**RAD50 RAD50 double strand break repair protein in Bos taurus**

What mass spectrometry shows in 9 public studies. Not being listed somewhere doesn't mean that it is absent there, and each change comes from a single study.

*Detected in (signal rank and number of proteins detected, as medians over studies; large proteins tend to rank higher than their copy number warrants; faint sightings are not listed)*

- 4-6 cell embryo | #470 of 1600 (1 study)
- MDBK cells | #1000 of 3100 (1 study)
- MDBK cells (Bos taurus with Caprine alphaherpesvirus 1) | #1100 of 3100 (1 study)
- 8-12 cell embryo | #780 of 1600 (1 study)
- peripheral blood lymphocytes | #880 of 1900 (1 study)
- testis | #1400 of 4400 (1 study)
- blastocyst | #1000 of 2200 (2 studies, 520 to 1500)
- kidney | #1900 of 5200 (1 study)
- arcuate nucleus | #2200 of 4300 (1 study)
- myoblasts | #2400 of 4800 (1 study)
- anterior pituitary | #2400 of 3800 (1 study)